PA3826, RDD domain-containing protein, Pseudomonas aeruginosa [Q9HXH6]

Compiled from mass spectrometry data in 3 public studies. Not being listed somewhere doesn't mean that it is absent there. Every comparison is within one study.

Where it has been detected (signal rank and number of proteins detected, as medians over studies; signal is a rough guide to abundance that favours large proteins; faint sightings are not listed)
- cultured cells (Pseudomonas aeruginosa with Pseudomonas phage WCHPA-P1)	no. 1700 of 3400 (1 study)
- cultured cells	no. 2300 of 3800 (1 study)

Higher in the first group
- carbenicillin (4 h) vs untreated 4 h control, in Pseudomonas aeruginosa clinical isolate LESB58 grown in cation-adjusted Mueller-Hinton broth: 2.5-fold (n=4)

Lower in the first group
- 10 µM D3 vs DMSO, in Pseudomonas aeruginosa PAO1 cells: 1.6-fold (n=4)